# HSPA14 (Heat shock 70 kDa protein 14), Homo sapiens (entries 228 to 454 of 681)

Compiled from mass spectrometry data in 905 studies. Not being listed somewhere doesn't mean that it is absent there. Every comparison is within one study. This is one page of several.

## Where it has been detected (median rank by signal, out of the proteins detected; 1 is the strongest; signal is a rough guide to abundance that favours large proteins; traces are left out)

• CD34+ hematopoietic stem/progenitor cells; rank 2200 of 7000 (1 study)
• ML-2 cells; rank 2000 of 5800 (1 study)
• HPB-ALL cells; rank 1500 of 3200 (1 study)
• 293T cells (Homo sapiens with Severe acute respiratory syndrome coronavirus 2); rank 2300 of 7600 (1 study)
• tumor pericytes; rank 2000 of 5600 (1 study)
• HL-60 cells; rank 2000 of 5500 (4 studies, 1000 to 2100)
• KARPAS-45 cells; rank 1600 of 3400 (1 study)
• EBC-1 cells; rank 1900 of 5000 (2 studies, 1700 to 2000)
• A1847 cells; rank 1800 of 4400 (1 study)
• Panc-1 cells; rank 2100 of 6200 (6 studies, 1300 to 3200)
• MCF-7 cells; rank 1900 of 5000 (27 studies, middle half 1600 to 2200)
• 293T cells; rank 2000 of 5400 (2 studies, 1500 to 2400)
• MRC-5 cells (Homo sapiens with Simian adenovirus Y25 with Severe acute respiratory syndrome coronavirus 2); rank 2100 of 5900 (1 study)
• BJ-5ta cells; rank 2200 of 6400 (1 study)
• colon organoids; rank 2300 of 7500 (1 study)
• KCNR cells; rank 2500 of 8700 (1 study)
• intrahepatic cholangiocarcinoma cell lines; rank 1400 of 2700 (1 study)
• HT-1080 cells; rank 1900 of 5000 (5 studies, 1700 to 2600)
• LNCaP AI cells; rank 2200 of 6700 (1 study)
• SW480 and SW620 cells; rank 1700 of 3700 (1 study)
• Caki-1 cells; rank 1600 of 3400 (1 study)
• CaOV3 cells; rank 1900 of 5000 (1 study)
• Huh7 cells (Homo sapiens with Severe acute respiratory syndrome coronavirus 2); rank 2100 of 5900 (2 studies, 1300 to 2900)
• Huh7 cells; rank 2400 of 7400 (9 studies, middle half 2100 to 2800)
• T47D cells; rank 1900 of 4800 (7 studies, 680 to 2400)
• HPAC cells; rank 2200 of 6100 (1 study)
• glioma stem cells; rank 2600 of 8500 (2 studies, 2500 to 2700)
• SK-N-BE(2) cells; rank 2200 of 6600 (2 studies, 2100 to 2400)
• Mono-Mac-6 cells; rank 2100 of 6000 (1 study)
• tumor; rank 2200 of 6200 (1 study)
• pericytes; rank 2200 of 6500 (1 study)
• T cells; rank 1800 of 4200 (6 studies, 1200 to 2300)
• SKM-1 cells; rank 2200 of 6000 (1 study)
• cholangiocytes; rank 2400 of 7500 (1 study)
• 92-1 cells; rank 1500 of 2900 (1 study)
• pancreatic stellate cells; rank 1800 of 4200 (1 study)
• glioblastoma cells; rank 2300 of 6800 (4 studies, 1900 to 2600)
• fibroblasts (Homo sapiens with Murine respirovirus); rank 2400 of 7300 (1 study)
• Calu-3 cells (Homo sapiens with Severe acute respiratory syndrome coronavirus 2); rank 2400 of 7400 (3 studies, 1900 to 2900)
• bone marrow reticulocytes; rank 1200 of 1700 (1 study)
• NCI-H23 cells; rank 2100 of 5400 (2 studies, 1100 to 3100)
• AMO-1 cells; rank 1800 of 3900 (2 studies, 1600 to 2000)
• OVCAR-8 cells; rank 2300 of 6300 (2 studies, 2000 to 2500)
• hESC-derived organoids; rank 2400 of 7200 (1 study)
• PL-21 cells; rank 2200 of 5700 (1 study)
• HEK293T cells (Homo sapiens with Severe acute respiratory syndrome coronavirus 2); rank 2100 of 5200 (1 study)
• hTERT RPE-1 cells; rank 2400 of 7100 (3 studies, 2000 to 3200)
• blastocyst; rank 2200 of 5800 (1 study)
• GAMG cells; rank 2400 of 7000 (2 studies, 2300 to 2500)
• midbrain organoids; rank 2300 of 6300 (1 study)
• SK-N-BE(2) cells (Homo sapiens with Human alphaherpesvirus 3); rank 2100 of 5600 (1 study)
• HEK293A cells; rank 1900 of 4400 (1 study)
• pericytes (Homo sapiens with Human immunodeficiency virus 1 with Severe acute respiratory syndrome coronavirus 2); rank 2300 of 6500 (1 study)
• HepAD38 cells; rank 1900 of 4400 (1 study)
• SKOV3-IP1 cells; rank 2300 of 6300 (1 study)
• KG-1a cells; rank 2200 of 6000 (1 study)
• HSC-6 cells; rank 1700 of 3200 (1 study)
• pericytes (Homo sapiens with Severe acute respiratory syndrome coronavirus 2); rank 2300 of 6500 (1 study)
• 2102Ep cells; rank 1600 of 3200 (1 study)
• MDA-MB-231 cells; rank 2100 of 5000 (28 studies, middle half 1400 to 2600)
• mammary xenograft tumor (Homo sapiens with Mus musculus); rank 2600 of 8100 (1 study)
• ALL-SIL cells; rank 1700 of 3300 (1 study)
• SNU-387 cells; rank 2300 of 6300 (2 studies, 2300 to 2400)
• HSB-2 cells; rank 1700 of 3300 (1 study)
• CD4+ T cells; rank 2600 of 7700 (2 studies, 1600 to 3500)
• GSC456 glioblastoma stem cells; rank 2500 of 7000 (1 study)
• TEX cells; rank 2400 of 6800 (1 study)
• mesenchymal stem cells; rank 2500 of 6900 (2 studies, 2100 to 2800)
• TIG-3 cells; rank 2400 of 6700 (1 study)
• liver metastasis; rank 2500 of 7000 (1 study)
• iPSC-derived dopaminergic neurons; rank 2800 of 8800 (1 study)
• gastric cancer cell lines; rank 2600 of 7500 (1 study)
• CD8+ CAR-T cells; rank 2400 of 6400 (1 study)
• OVCAR-3 cells; rank 2800 of 8700 (2 studies, 2300 to 3200)
• Caki-2 cells; rank 1700 of 3300 (1 study)
• trophoblast stem cells; rank 2200 of 5200 (2 studies, 2100 to 2300)
• iPSC-derived endothelial cells; rank 2500 of 6700 (1 study)
• leukemic stem/progenitor cells; rank 2700 of 7800 (1 study)
• NB4 cells; rank 2100 of 4900 (2 studies, 2000 to 2200)
• ovarian tumor; rank 2700 of 8100 (2 studies)
• HCC1937 cells; rank 1900 of 4100 (1 study)
• lung microvascular endothelial cells; rank 2000 of 4600 (1 study)
• UMRC-2 cells; rank 1500 of 2400 (1 study)
• neuroblastoma cells; rank 1900 of 3800 (1 study)
• U251 cells; rank 2300 of 5400 (3 studies, 2100 to 4300)
• SUP-T1 cells; rank 1700 of 3100 (1 study)
• pancreatic neuroendocrine neoplasm; rank 2600 of 7000 (1 study)
• IGROV1 cells; rank 2200 of 5200 (1 study)
• lung adenocarcinoma cells; rank 2600 of 7100 (2 studies, 1700 to 3500)
• Huh7 xenograft tumor (Homo sapiens with Mus musculus); rank 2000 of 4400 (1 study)
• prostate cancer organoids; rank 2600 of 7100 (1 study)
• SET-2 cells; rank 2400 of 5900 (1 study)
• HFFF-TERT fibroblasts; rank 2600 of 6900 (2 studies, 2300 to 2900)
• HFFF-TERT fibroblasts (Homo sapiens with Vaccinia virus); rank 2600 of 6900 (2 studies, 2300 to 2900)
• PANC-1 and stellate cell co-culture; rank 1500 of 2200 (1 study)
• HFFF-TERT fibroblasts (Homo sapiens with Human betaherpesvirus 5); rank 2600 of 7000 (2 studies, 1600 to 3600)
• HFFF2 cells (Homo sapiens with Human betaherpesvirus 5); rank 2600 of 6800 (1 study)
• cardiac organoids; rank 2300 of 5200 (2 studies, 1900 to 2600)
• EA.hy926 cells; rank 2800 of 7900 (2 studies, 1600 to 3900)
• BJ fibroblasts; rank 1600 of 2500 (1 study)
• peripheral blood mononuclear cells; rank 2500 of 6100 (4 studies, 2200 to 3300)
• keratinocytes; rank 2100 of 4300 (3 studies, 2000 to 2400)
• D283 Med cells; rank 3100 of 9600 (1 study)
• UPMD2 cells; rank 1800 of 3200 (1 study)
• P12-ICHIKAWA cells; rank 1800 of 3300 (1 study)
• skin; rank 2200 of 4700 (3 studies, 1200 to 2500)
• PLB-985 cells; rank 2500 of 5900 (1 study)
• PC-3 cells; rank 2400 of 5800 (10 studies, middle half 2100 to 2800)
• RPE1 cells; rank 2200 of 4600 (3 studies, 2000 to 2800)
• LS174T cells; rank 2200 of 4700 (2 studies, 1900 to 2600)
• pancreas; rank 2500 of 6200 (3 studies, 2500 to 3100)
• EGI-1 cells; rank 2500 of 5800 (1 study)
• HUVEC-CS cells; rank 2500 of 5900 (1 study)
• soleus muscle; rank 2200 of 4700 (2 studies, 2200 to 2300)
• ChiPS4 cells; rank 2000 of 3900 (1 study)
• Calu-3 cells; rank 2800 of 7400 (2 studies, 2400 to 3200)
• AGS cells; rank 2400 of 5300 (3 studies, 1600 to 2700)
• tonsil; rank 2300 of 5000 (1 study)
• OE19 cells; rank 1900 of 3200 (1 study)
• dermal fibroblasts; rank 2500 of 5800 (5 studies, 1600 to 3500)
• OV231 cells; rank 2800 of 7200 (1 study)
• Caco-2 cells; rank 2400 of 5200 (5 studies, 1500 to 4000)
• organotypic epidermis; rank 2700 of 6700 (1 study)
• MRC-5 cells; rank 2200 of 4700 (2 studies, 2200 to 2300)
• iPSC-derived neural cells; rank 3000 of 8300 (1 study)
• HUVEC; rank 2600 of 6500 (5 studies, 2100 to 3100)
• diffuse intrinsic pontine glioma cells; rank 2000 of 3800 (1 study)
• NCI-H838 cells; rank 1800 of 3100 (1 study)
• ECRF24 cells; rank 1900 of 3300 (1 study)
• SiHa cells (Homo sapiens with Human papillomavirus type 16); rank 2100 of 3900 (1 study)
• limbal epithelial stem cells; rank 2100 of 4100 (1 study)
• colon goblet cells; rank 2700 of 6800 (1 study)
• ACHN cells; rank 1900 of 3400 (1 study)
• SNU-423 cells; rank 2700 of 6600 (1 study)
• SK-N-BE(2)-C cells; rank 2300 of 4700 (1 study)
• iPSC-derived cardiomyocytes; rank 2700 of 6400 (4 studies, 1300 to 3100)
• CD4+ CAR-T cells; rank 2400 of 5100 (1 study)
• brain microvascular endothelial cells; rank 2300 of 4900 (5 studies, 2200 to 3000)
• meibomian gland carcinoma cells; rank 2000 of 3800 (1 study)
• WaGa cells (Homo sapiens with Merkel cell polyomavirus); rank 2200 of 4200 (1 study)
• SU.86.86 cells; rank 3000 of 7900 (1 study)
• HBEC3-KT cells; rank 2300 of 4600 (1 study)
• HepG2 cells; rank 2600 of 6200 (19 studies, middle half 2300 to 2900)
• IMR-90 cells; rank 2900 of 7500 (1 study)
• Hep3B2.1-7 cells; rank 2700 of 6600 (1 study)
• brain endothelial cells; rank 3100 of 8500 (1 study)
• HMEC-1 cells; rank 1900 of 3300 (1 study)
• SQ20B cells; rank 1900 of 3200 (1 study)
• KURAMOCHI cells; rank 2400 of 5100 (1 study)
• transplanted colon organoids; rank 2300 of 4700 (1 study)
• patient-derived tumoroids; rank 2800 of 6600 (1 study)
• low-grade serous ovarian carcinoma cell lines; rank 2500 of 5500 (1 study)
• MKN45 cells; rank 1700 of 2400 (1 study)
• pluripotent stem cells; rank 2600 of 5600 (1 study)
• lung; rank 3200 of 8800 (3 studies, 2600 to 3200)
• blood; rank 2000 of 3400 (1 study)
• teratoma; rank 2000 of 3400 (1 study)
• SW48 cells; rank 2000 of 3400 (1 study)
• fibroblasts; rank 2800 of 6800 (5 studies, 2400 to 3900)
• KYSE-270 cells; rank 3100 of 8300 (1 study)
• metastatic pancreatic ductal adenocarcinoma tumor; rank 2900 of 7000 (1 study)
• SK-OV-3 cells; rank 2400 of 4900 (1 study)
• cortical organoids; rank 2700 of 6100 (1 study)
• endothelial colony forming cells; rank 3200 of 8300 (1 study)
• NLF cells; rank 2100 of 3600 (1 study)
• N/TERT keratinocytes; rank 2400 of 4700 (1 study)
• SK-HEP-1 cells; rank 2100 of 3600 (1 study)
• aortic endothelial cells; rank 2700 of 6100 (2 studies, 2500 to 3000)
• colorectal tumor; rank 3100 of 8000 (2 studies, 3000 to 3300)
• SCC13 cells; rank 2300 of 4400 (1 study)
• A549-ACE2 cells (Homo sapiens with Severe acute respiratory syndrome-related coronavirus); rank 2600 of 5700 (1 study)
• Ewing sarcoma cells; rank 3000 of 7300 (1 study)
• HPNE cells; rank 2500 of 4900 (1 study)
• Capan-2 cells; rank 2500 of 4900 (1 study)
• umbilical vein endothelial cells; rank 2700 of 5900 (3 studies, 2300 to 3100)
• lentoid bodies; rank 3300 of 8700 (1 study)
• iPSC-derived neurons; rank 2900 of 6900 (5 studies, 1100 to 4400)
• WPMY-1 cells; rank 2000 of 3100 (1 study)
• iPSC-derived astrocytes (Homo sapiens with JC polyomavirus); rank 3100 of 7600 (1 study)
• articular chondrocytes; rank 3000 of 7200 (1 study)
• nasal mucosa; rank 2200 of 4000 (1 study)
• coronary artery endothelial cells; rank 2500 of 4800 (2 studies, 2100 to 2800)
• HEL cells; rank 2600 of 5500 (1 study)
• PNT1A cells; rank 2600 of 5300 (1 study)
• OKF6/TERT1 cells; rank 2300 of 4100 (1 study)
• LM2 cells; rank 3100 of 7400 (1 study)
• Ishikawa cells; rank 2600 of 5400 (2 studies, 2600 to 2700)
• Expi293F cells; rank 2100 of 3400 (1 study)
• TT cells; rank 3300 of 8100 (1 study)
• cerebral organoids; rank 2900 of 6500 (6 studies, 1500 to 5300)
• naive T cells; rank 2700 of 5400 (1 study)
• C-28/I2 cells; rank 2200 of 3800 (1 study)
• lung endothelial cells; rank 3400 of 8500 (1 study)
• H1975 cells; rank 2000 of 3000 (1 study)
• JSQ-3 cells; rank 2100 of 3300 (1 study)
• pleura; rank 2700 of 5500 (1 study)
• skeletal muscle fibers; rank 2100 of 3200 (1 study)
• VCaP cells; rank 2900 of 6300 (2 studies, 2700 to 3100)
• BE(2)-C cells; rank 3200 of 7400 (1 study)
• H226 cells; rank 2100 of 3100 (1 study)
• UPMM2 cells; rank 2000 of 3000 (1 study)
• kidney endothelial cells; rank 3400 of 8500 (1 study)
• WM239A cells; rank 3100 of 7200 (1 study)
• pancreatic islets; rank 2800 of 5800 (2 studies, 2100 to 3500)
• exocrine pancreas; rank 3000 of 6700 (1 study)
• cancer-associated fibroblasts; rank 3000 of 6700 (2 studies, 2300 to 3700)
• microglia; rank 3200 of 7200 (1 study)
• SCC-25 cells; rank 2100 of 3300 (1 study)
• NIH:OVCAR-3 cells; rank 2600 of 4900 (1 study)
• BxPC-3 cells; rank 2200 of 3400 (2 studies)
• MKL-1 cells (Homo sapiens with Merkel cell polyomavirus); rank 2300 of 3900 (1 study)
• OE33 cells; rank 2500 of 4600 (2 studies, 2400 to 2700)
• HFF-1 cells (Homo sapiens with Monkeypox virus); rank 2100 of 3000 (1 study)
• skin fibroblasts; rank 2500 of 4500 (6 studies, 1700 to 3300)
• BeWo b30 cells; rank 2400 of 4000 (1 study)
• neural progenitor cells; rank 3200 of 7300 (3 studies, 1300 to 3400)
• telencephalic organoids; rank 2900 of 5900 (1 study)
• skin organoid epidermis; rank 3200 of 7100 (1 study)
• SK-N-SH cells (Homo sapiens with Japanese encephalitis virus); rank 2100 of 3200 (1 study)
• epidermis of skin equivalent; rank 2300 of 3700 (1 study)
• MelJuSo cells; rank 2700 of 5000 (2 studies, 2000 to 3400)
• bronchial epithelial cells; rank 2800 of 5500 (1 study)
• iPSC-derived neuronal cells; rank 3400 of 7600 (1 study)
• endothelial cells; rank 2500 of 4300 (1 study)
• colorectal adenoma; rank 2800 of 5200 (2 studies, 2600 to 3000)
• H4 neuroglioma cells; rank 2300 of 3500 (1 study)
• liver endothelial cells; rank 3600 of 8400 (1 study)